Title: RHTO_00494 ATP-dependent 6-phosphofructokinase in Rhodotorula toruloides

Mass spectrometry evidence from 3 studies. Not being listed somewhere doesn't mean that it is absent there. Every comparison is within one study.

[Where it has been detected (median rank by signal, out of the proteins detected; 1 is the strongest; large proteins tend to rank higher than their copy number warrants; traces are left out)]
cultured cells; no. 300 of 2800 (3 studies, 74 to 900)

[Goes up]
120 h stationary phase vs 48 h exponential phase [Rhodotorula toruloides cells grown on xylose in batch bioreactors]: 1.6× (n=3)
168 h late stationary phase vs 48 h exponential phase [Rhodotorula toruloides cells grown on xylose in batch bioreactors]: 1.7× (n=3)

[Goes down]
xylose vs glucose as sole carbon source [Rhodotorula toruloides CBS 14 cells grown in batch bioreactor cultures under nitrogen limitation]: 1.6× (n=3)